## Gallus gallus NOTCH2 Uncharacterized protein [A0A3Q2UG91]

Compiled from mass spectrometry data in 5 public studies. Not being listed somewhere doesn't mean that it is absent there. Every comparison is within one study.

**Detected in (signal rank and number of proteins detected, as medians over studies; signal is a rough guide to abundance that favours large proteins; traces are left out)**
chondrogenic micromass culture  no. 2100 of 5900 (1 study)
midbrain  no. 2900 of 5800 (1 study)
bursa of Fabricius (Gallus gallus with Reticuloendotheliosis virus)  no. 3000 of 5600 (1 study)
DT40 cells  no. 3600 of 6100 (1 study)

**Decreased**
chondrogenic micromass cultures from chicken embryonic limb bud chondroprogenitor cells | day 6 vs day 1 of chondrogenic culture | 1.6× (n=3)

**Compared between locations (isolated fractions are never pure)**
Gallus gallus embryo cells | migrasomes (collagen) vs cell body | 1.9× higher (n=3)